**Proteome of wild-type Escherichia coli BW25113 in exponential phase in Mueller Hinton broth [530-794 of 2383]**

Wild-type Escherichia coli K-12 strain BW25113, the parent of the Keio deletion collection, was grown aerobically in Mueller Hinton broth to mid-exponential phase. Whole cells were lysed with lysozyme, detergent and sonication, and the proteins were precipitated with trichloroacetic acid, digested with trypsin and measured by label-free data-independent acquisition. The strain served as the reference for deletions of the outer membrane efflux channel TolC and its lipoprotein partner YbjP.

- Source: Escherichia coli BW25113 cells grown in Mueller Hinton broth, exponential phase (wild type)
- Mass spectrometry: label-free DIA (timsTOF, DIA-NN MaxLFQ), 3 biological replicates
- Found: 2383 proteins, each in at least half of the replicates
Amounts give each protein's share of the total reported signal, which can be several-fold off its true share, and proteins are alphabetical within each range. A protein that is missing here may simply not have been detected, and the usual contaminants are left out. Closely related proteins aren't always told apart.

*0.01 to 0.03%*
- acrB Multidrug efflux pump subunit AcrB [P31224]
- add Adenosine deaminase [P22333]
- agp Glucose-1-phosphatase [P19926]
- aroB 3-dehydroquinate synthase [P07639]
- aroC Chorismate synthase [P12008]
- aroG Phospho-2-dehydro-3-deoxyheptonate aldolase, Phe-sensitive [P0AB91]
- atpC ATP synthase epsilon chain [P0A6E6]
- bamC Outer membrane protein assembly factor BamC [P0A903]
- bfr Bacterioferritin [P0ABD3]
- can Carbonic anhydrase 2 [P61517]
- cdd Cytidine deaminase [P0ABF6]
- clpP ATP-dependent Clp protease proteolytic subunit [P0A6G7]
- cmk Cytidylate kinase [P0A6I0]
- cnoX Chaperedoxin [P77395]
- cpdB 2',3'-cyclic-nucleotide 2'-phosphodiesterase/3'-nucleotidase [P08331]
- crfC Clamp-binding protein CrfC [P0DM85]
- cspD Cold shock-like protein CspD [P0A968]
- cydB Cytochrome bd-I ubiquinol oxidase subunit 2 [P0ABK2]
- cydD Glutathione/L-cysteine transport system ATP-binding/permease protein CydD [P29018]
- cysE Serine acetyltransferase [P0A9D4]
- cysG Siroheme synthase [P0AEA8]
- cysS Cysteine--tRNA ligase [P21888]
- dadX Alanine racemase, catabolic [P29012]
- damX Cell division protein DamX [P11557]
- darP Dual-action ribosomal maturation protein DarP [P0A8X0]
- dcyD D-cysteine desulfhydrase [P76316]
- ddlB D-alanine--D-alanine ligase B [P07862]
- dedD Cell division protein DedD [P09549]
- dhaM PEP-dependent dihydroxyacetone kinase, phosphoryl donor subunit DhaM [P37349]
- dolP Outer membrane lipoprotein DolP [P64596]
- dppB Dipeptide transport system permease protein DppB [P0AEF8]
- dsbC Thiol:disulfide interchange protein DsbC [P0AEG6]
- dtpA Dipeptide and tripeptide permease A [P77304]
- dut Deoxyuridine 5'-triphosphate nucleotidohydrolase [P06968]
- elaB Protein ElaB [P0AEH5]
- engB Probable GTP-binding protein EngB [P0A6P7]
- era GTPase Era [P06616]
- fabY Probable acyltransferase FabY [P0ADQ2]
- fdoI Formate dehydrogenase, cytochrome b556(fdo) subunit [P0AEL0]
- fetA Probable iron export ATP-binding protein FetA [P77279]
- flgB Flagellar basal body rod protein FlgB [P0ABW9]
- flgC Flagellar basal-body rod protein FlgC [P0ABX2]
- flgD Basal-body rod modification protein FlgD [P75936]
- flgF Flagellar basal-body rod protein FlgF [P75938]
- flgG Flagellar basal-body rod protein FlgG [P0ABX5]
- flgH Flagellar L-ring protein [P0A6S0]
- flgI Flagellar P-ring protein [P0A6S3]
- flgM Negative regulator of flagellin synthesis [P0AEM4]
- flgN Flagella synthesis protein FlgN [P43533]
- flhA Flagellar biosynthesis protein FlhA [P76298]
- flhE Flagellar protein FlhE [P76297]
- fliA RNA polymerase sigma factor FliA [P0AEM6]
- fliF Flagellar M-ring protein [P25798]
- fliG Flagellar motor switch protein FliG [P0ABZ1]
- fliH Flagellar assembly protein FliH [P31068]
- flu Antigen 43 [P39180]
- folD Bifunctional protein FolD [P24186]
- folE GTP cyclohydrolase 1 [P0A6T5]
- frdB Fumarate reductase iron-sulfur subunit [P0AC47]
- fre NAD(P)H-flavin reductase [P0AEN1]
- frmA S-(hydroxymethyl)glutathione dehydrogenase [P25437]
- ftsA Cell division protein FtsA [P0ABH0]
- ftsY Signal recognition particle receptor FtsY [P10121]
- fumC Fumarate hydratase class II [P05042]
- galM Aldose 1-epimerase [P0A9C3]
- garD Galactarate dehydratase (L-threo-forming) [P39829]
- glcG Protein GlcG [P0AEQ1]
- glmU Bifunctional protein GlmU [P0ACC7]
- glnQ Glutamine transport ATP-binding protein GlnQ [P10346]
- gltB Glutamate synthase [NADPH] large chain [P09831]
- gltD Glutamate synthase [NADPH] small chain [P09832]
- gnsA Protein GnsA [P0AC92]
- gor Glutathione reductase [P06715]
- gpsA Glycerol-3-phosphate dehydrogenase [NAD(P)+] [P0A6S7]
- gshB Glutathione synthetase [P04425]
- guaC GMP reductase [P60560]
- gudX Glucarate dehydratase-related protein [Q46915]
- hdeB Acid stress chaperone HdeB [P0AET2]
- hdhA 7alpha-hydroxysteroid dehydrogenase [P0AET8]
- hemX Protein HemX [P09127]
- hinT Purine nucleoside phosphoramidase [P0ACE7]
- hldE Bifunctional protein HldE [P76658]
- hrpA ATP-dependent RNA helicase HrpA [P43329]
- hsdM Type I restriction enzyme EcoKI methylase subunit [P08957]
- hxpB Hexitol phosphatase B [P77247]
- hybC Hydrogenase-2 large chain [P0ACE0]
- hybD Hydrogenase 2 maturation protease [P37182]
- ibaG Acid stress protein IbaG [P0A9W6]
- ilvB Acetolactate synthase isozyme 1 large subunit [P08142]
- ilvC Ketol-acid reductoisomerase (NADP(+)) [P05793]
- insH21/insH1/insH2/… Transposase InsH for insertion sequence element IS5U [A0A385XJE6]
- iscA Iron-binding protein IscA [P0AAC8]
- ispG 4-hydroxy-3-methylbut-2-en-1-yl diphosphate synthase (flavodoxin) [P62620]
- ispH 4-hydroxy-3-methylbut-2-enyl diphosphate reductase [P62623]
- kdgR HTH-type transcriptional regulator KdgR [P76268]
- kdsB 3-deoxy-manno-octulosonate cytidylyltransferase [P04951]
- kgtP Alpha-ketoglutarate permease [P0AEX3]
- ldhA D-lactate dehydrogenase [P52643]
- ligA DNA ligase [P15042]
- livJ Leu/Ile/Val-binding protein [P0AD96]
- loiP Metalloprotease LoiP [P25894]
- lptA Lipopolysaccharide export system protein LptA [P0ADV1]
- lptB Lipopolysaccharide export system ATP-binding protein LptB [P0A9V1]
- lptD LPS-assembly protein LptD [P31554]
- malK Maltose/maltodextrin import ATP-binding protein MalK [P68187]
- malQ 4-alpha-glucanotransferase [P15977]
- manY PTS system mannose-specific EIIC component [P69801]
- metN Methionine import ATP-binding protein MetN [P30750]
- mglA Galactose/methyl galactoside import ATP-binding protein MglA [P0AAG8]
- mglC Galactose/methyl galactoside import permease protein MglC [P23200]
- minC Septum site-determining protein MinC [P18196]
- mlaA Intermembrane phospholipid transport system lipoprotein MlaA [P76506]
- mlaC Intermembrane phospholipid transport system binding protein MlaC [P0ADV7]
- mlaD Intermembrane phospholipid transport system binding protein MlaD [P64604]
- mlc DNA-binding transcriptional repressor Mlc [P50456]
- mnmA tRNA-specific 2-thiouridylase MnmA [P25745]
- moaB Molybdenum cofactor biosynthesis protein B [P0AEZ9]
- modA Molybdate-binding protein ModA [P37329]
- mog Molybdopterin adenylyltransferase [P0AF03]
- mpl UDP-N-acetylmuramate--L-alanyl-gamma-D-glutamyl-meso-2,6-diaminoheptandioate ligase [P37773]
- mprA Transcriptional repressor MprA [P0ACR9]
- mrcA Penicillin-binding protein 1A [P02918]
- mscL Large-conductance mechanosensitive channel [P0A742]
- msrC Free methionine-R-sulfoxide reductase [P76270]
- mtlA PTS system mannitol-specific EIICBA component [P00550]
- mukB Chromosome partition protein MukB [P22523]
- murA UDP-N-acetylglucosamine 1-carboxyvinyltransferase [P0A749]
- mutS DNA mismatch repair protein MutS [P23909]
- nanM N-acetylneuraminate epimerase [P39371]
- ndh Type II NADH:quinone oxidoreductase [P00393]
- nrdB Ribonucleoside-diphosphate reductase 1 subunit beta [P69924]
- nuoK NADH-quinone oxidoreductase subunit K [P0AFE4]
- nupC Nucleoside permease NupC [P0AFF2]
- obgE GTPase ObgE/CgtA [P42641]
- ompR DNA-binding dual transcriptional regulator OmpR [P0AA16]
- oppC Oligopeptide transport system permease protein OppC [P0AFH6]
- oppD Oligopeptide transport ATP-binding protein OppD [P76027]
- oppF Oligopeptide transport ATP-binding protein OppF [P77737]
- panD Aspartate 1-decarboxylase [P0A790]
- parC DNA topoisomerase 4 subunit A [P0AFI2]
- pdeH Cyclic di-GMP phosphodiesterase PdeH [P37646]
- pdxB Erythronate-4-phosphate dehydrogenase [P05459]
- pdxJ Pyridoxine 5'-phosphate synthase [P0A794]
- pepE Peptidase E [P0A7C6]
- pfkA ATP-dependent 6-phosphofructokinase isozyme 1 [P0A796]
- pgl 6-phosphogluconolactonase [P52697]
- pheA Bifunctional chorismate mutase/prephenate dehydratase [P0A9J8]
- phoP Transcriptional regulatory protein PhoP [P23836]
- pitA Low-affinity inorganic phosphate transporter PitA [P0AFJ7]
- pmbA Metalloprotease PmbA [P0AFK0]
- pncA Nicotinamidase [P21369]
- pntA NAD(P) transhydrogenase subunit alpha [P07001]
- ppc Phosphoenolpyruvate carboxylase [P00864]
- ppnN Pyrimidine/purine nucleotide 5'-monophosphate nucleosidase [P0ADR8]
- pqiB Intermembrane transport protein PqiB [P43671]
- prc Tail-specific protease [P23865]
- prfC Peptide chain release factor RF3 [P0A7I4]
- prlC Oligopeptidase A [P27298]
- proC Pyrroline-5-carboxylate reductase [P0A9L8]
- pspA Phage shock protein A [P0AFM6]
- pssA CDP-diacylglycerol--serine O-phosphatidyltransferase PssA [P23830]
- pth Peptidyl-tRNA hydrolase [P0A7D1]
- purC Phosphoribosylaminoimidazole-succinocarboxamide synthase [P0A7D7]
- puuD Gamma-glutamyl-gamma-aminobutyrate hydrolase PuuD [P76038]
- puuR HTH-type transcriptional regulator PuuR [P0A9U6]
- pyrB Aspartate carbamoyltransferase catalytic subunit [P0A786]
- pyrC Dihydroorotase [P05020]
- pyrF Orotidine 5'-phosphate decarboxylase [P08244]
- rapA RNA polymerase-associated protein RapA [P60240]
- rcsB Transcriptional regulatory protein RcsB [P0DMC7]
- rcsD Phosphotransferase RcsD [P39838]
- rcsF Outer membrane lipoprotein RcsF [P69411]
- rfbC dTDP-4-dehydrorhamnose 3,5-epimerase [P37745]
- ribA GTP cyclohydrolase-2 [P0A7I7]
- ribB 3,4-dihydroxy-2-butanone 4-phosphate synthase [P0A7J0]
- ribC Riboflavin synthase [P0AFU8]
- rimO Ribosomal protein uS12 methylthiotransferase RimO [P0AEI4]
- rimP Ribosome maturation factor RimP [P0A8A8]
- rlmI Ribosomal RNA large subunit methyltransferase I [P75876]
- rnb Exoribonuclease 2 [P30850]
- rnc Ribonuclease 3 [P0A7Y0]
- rnk Regulator of nucleoside diphosphate kinase [P0AFW4]
- rnpA Ribonuclease P protein component [P0A7Y8]
- rodZ Cytoskeleton protein RodZ [P27434]
- rpe Ribulose-phosphate 3-epimerase [P0AG07]
- rpoN RNA polymerase sigma-54 factor [P24255]
- rraA Regulator of ribonuclease activity A [P0A8R0]
- rsd Regulator of sigma D [P0AFX4]
- rsfS Ribosomal silencing factor RsfS [P0AAT6]
- rsmA Ribosomal RNA small subunit methyltransferase A [P06992]
- rsuA Ribosomal small subunit pseudouridine synthase A [P0AA43]
- secD Protein translocase subunit SecD [P0AG90]
- secF Protein translocase subunit SecF [P0AG93]
- serC Phosphoserine aminotransferase [P23721]
- slyA Transcriptional regulator SlyA [P0A8W2]
- smpB SsrA-binding protein [P0A832]
- srlE PTS system glucitol/sorbitol-specific EIIB component [P56580]
- stpA DNA-binding protein StpA [P0ACG1]
- tatE Sec-independent protein translocase protein TatE [P0A843]
- tcyP L-cystine transporter TcyP [P77529]
- tehB Tellurite methyltransferase [P25397]
- tgt Queuine tRNA-ribosyltransferase [P0A847]
- thiI tRNA sulfurtransferase [P77718]
- thrC Threonine synthase [P00934]
- thrP Threonine/serine transporter ThrP [P27837]
- thyA Thymidylate synthase [P0A884]
- tolQ Tol-Pal system protein TolQ [P0ABU9]
- tolR Tol-Pal system protein TolR [P0ABV6]
- topB DNA topoisomerase 3 [P14294]
- trg Methyl-accepting chemotaxis protein III [P05704]
- tsaE tRNA threonylcarbamoyladenosine biosynthesis protein TsaE [P0AF67]
- ttcA tRNA-cytidine(32) 2-sulfurtransferase [P76055]
- tusA Sulfur carrier protein TusA [P0A890]
- ubiE Ubiquinone/menaquinone biosynthesis C-methyltransferase UbiE [P0A887]
- ubiK Ubiquinone biosynthesis accessory factor UbiK [Q46868]
- udk Uridine kinase [P0A8F4]
- uspA Universal stress protein A [P0AED0]
- uspF Universal stress protein F [P37903]
- uspG Universal stress protein UP12 [P39177]
- uxuA Mannonate dehydratase [P24215]
- wecC UDP-N-acetyl-D-mannosamine dehydrogenase [P27829]
- wrbA NAD(P)H dehydrogenase (quinone) [P0A8G6]
- xseB Exodeoxyribonuclease 7 small subunit [P0A8G9]
- yafK Putative L,D-transpeptidase YafK [P0AA99]
- ybaB Nucleoid-associated protein YbaB [P0A8B5]
- ybeD UPF0250 protein YbeD [P0A8J4]
- ybeZ PhoH-like protein [P0A9K3]
- ybgI GTP cyclohydrolase 1 type 2 homolog [P0AFP6]
- ybhC Putative acyl-CoA thioester hydrolase YbhC [P46130]
- ybiT Probable ATP-binding protein YbiT [P0A9U3]
- ybjP Uncharacterized lipoprotein YbjP [P75818]
- yccS Inner membrane protein YccS [P75870]
- ycdY Chaperone protein YcdY [P75915]
- ychN Protein YchN [P0AB52]
- yciN Protein YciN [P0AB61]
- ydeN Uncharacterized sulfatase YdeN [P77318]
- ydiY Uncharacterized protein YdiY [P76206]
- ydjA Putative NAD(P)H nitroreductase YdjA [P0ACY1]
- yeaD Putative glucose-6-phosphate 1-epimerase [P39173]
- yecR Uncharacterized protein YecR [P76308]
- yedD Uncharacterized lipoprotein YedD [P31063]
- yeeN Probable transcriptional regulatory protein YeeN [P0A8A2]
- yejL UPF0352 protein YejL [P0AD24]
- yfbU UPF0304 protein YfbU [P0A8W8]
- yfeC Uncharacterized protein YfeC [P0AD37]
- yfeX Dye-decolorizing peroxidase YfeX [P76536]
- yfiF Uncharacterized tRNA/rRNA methyltransferase YfiF [P0AGJ5]
- ygcE Uncharacterized sugar kinase YgcE [P55138]
- yggL Uncharacterized protein YggL [P38521]
- ygiF Inorganic triphosphatase [P30871]
- ygiM Uncharacterized protein YgiM [P0ADT8]
- ygiN Probable quinol monooxygenase YgiN [P0ADU2]
- yheO Uncharacterized protein YheO [P64624]
- yhfA Protein YhfA [P0ADX1]
- yhgF Protein YhgF [P46837]
- yicC Endoribonuclease YicC [P23839]
- yihI Der GTPase-activating protein YihI [P0A8H6]
- yjbJ UPF0337 protein YjbJ [P68206]
- ylaC Inner membrane protein YlaC [P0AAS0]
- yncE Uncharacterized protein YncE [P76116]
- ynfB UPF0482 protein YnfB [P76170]
- yqhC HTH-type transcriptional regulator YqhC [Q46855]
- zapA Cell division protein ZapA [P0ADS2]
- zapD Cell division protein ZapD [P36680]
- zwf Glucose-6-phosphate 1-dehydrogenase [P0AC53]